# BT_4455, Oxidoreductase, putative glycolate oxidase in Bacteroides thetaiotaomicron [Q89ZC2]

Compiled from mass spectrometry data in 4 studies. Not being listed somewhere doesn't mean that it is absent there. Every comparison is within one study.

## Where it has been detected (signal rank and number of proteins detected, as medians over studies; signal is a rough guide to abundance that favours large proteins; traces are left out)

- cultured cells (Bacteroides thetaiotaomicron with Agathobacter rectalis) [#550 of 2000 (1 study)]
- cultured cells [#750 of 2000 (3 studies, 600 to 900)]

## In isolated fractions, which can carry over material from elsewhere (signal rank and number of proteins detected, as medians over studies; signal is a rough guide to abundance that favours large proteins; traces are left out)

- cultured cells, membranes [#680 of 3200 (1 study)]

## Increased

- BT1221 (G6PDH) deletion vs wild type, in whole cells of Bacteroides thetaiotaomicron VPI-5482: 3.9-fold (n=6)
- rokA (glucokinase) deletion vs wild type, in whole cells of Bacteroides thetaiotaomicron VPI-5482: 4.1-fold (n=5)
- rokA deletion in ppGpp0 background vs ppGpp0 alone, in whole cells of Bacteroides thetaiotaomicron VPI-5482: 1.8-fold (n=6)

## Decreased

- ppGpp0 in rokA deletion vs rokA deletion alone, in whole cells of Bacteroides thetaiotaomicron VPI-5482: 2.4-fold (n=5)